# Equus caballus IPO5 Importin 5 [ENSECAP00000022950]

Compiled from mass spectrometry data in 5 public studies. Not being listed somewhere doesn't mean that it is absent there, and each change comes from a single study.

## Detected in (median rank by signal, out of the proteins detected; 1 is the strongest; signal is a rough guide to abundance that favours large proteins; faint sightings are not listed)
  myofibroblasts; no. 99 of 3200 (1 study)
  synovial fluid; no. 310 of 670 (1 study)
  right atrium; no. 1600 of 4800 (1 study)
  left ventricle; no. 1600 of 4500 (1 study)
  right ventricle; no. 1800 of 4600 (1 study)
  left atrium; no. 1900 of 4500 (1 study)
  articular cartilage; no. 1800 of 3000 (1 study)
  deep digital flexor tendon; no. 2100 of 3900 (1 study)
  common digital extensor tendon; no. 2100 of 3800 (1 study)
  superficial digital flexor tendon; no. 2300 of 4600 (1 study)